Polar metabolites in human neuroblastoma cell lines (HILIC positive-mode LC-MS)

Human neuroblastoma cell lines, derived from childhood tumours of the developing sympathetic nervous system, were grown untreated in several serum-containing media. Polar metabolites were extracted in cold 80% methanol after a saline wash. They were measured by targeted hydrophilic-interaction LC with positive-mode triple-quadrupole mass spectrometry. Each sample is a different cell line.

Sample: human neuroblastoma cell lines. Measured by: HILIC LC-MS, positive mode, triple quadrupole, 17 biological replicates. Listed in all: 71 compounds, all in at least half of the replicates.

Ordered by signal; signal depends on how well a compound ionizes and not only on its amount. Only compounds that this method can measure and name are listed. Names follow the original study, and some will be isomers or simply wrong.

  Proline
  Glutamine
  Choline
  Isoleucine
  Leucine
  Phenylalanine
  Betaine
  Arginine
  Creatine
  Glutamic acid
  Histidine
  CAR 2:0
  Thiamine
  Lysine
  Valine
  Putrescine
  Carnitine
  Pyroglutamic acid
  Ornithine
  Taurine
  Creatinine
  Glycerophosphocholine
  Tryptophan
  Threonine
  Gamma-butyrobetaine
  Alanine
  CAR 3:0
  Butyrylcarnitine or Isobutyrylcarnitine
  Nicotinamide
  Serine
  Aspartic acid
  Methionine
  Asparagine
  Symmetric dimethylarginine or Asymmetric dimethylarginine
  Tyrosine
  Valerylcarnitine or Isovalerylcarnitine or 2-Methylbutyroylcarnitine
  Hydroxyproline
  GABA
  Allantoin
  Dimethylglycine
  Adenosine
  2'-Deoxycytidine
  Carnosine
  beta-Alanine
  Methionine sulfoxide
  Citrulline
  1-Methylnicotinamide
  CAR 3:0;DC
  NMMA
  Glycine
  CAR 6:0
  2'-Deoxyadenosine
  Kynurenic acid
  Xanthosine
  CAR 16:0
  Thymidine
  CAR 18:1
  N-Carbamoyl-beta-alanine
  Hexose
  Serotonin
  CAR 18:0
  CAR 14:0
  Sarcosine
  S-Adenosylhomocysteine
  Acetylglycine
  Heptanoylcarnitine
  CAR 12:0
  5-Hydroxyindoleacetic acid
  Homocysteine
  Anserine
  CAR 20:4

Glutamine ranks second after proline. The polyamine precursor putrescine is comparatively prominent, and GABA is detected. 1-Methylnicotinamide, the product of NNMT, gives only a weak signal, consistent with low NNMT expression in neural-type cells.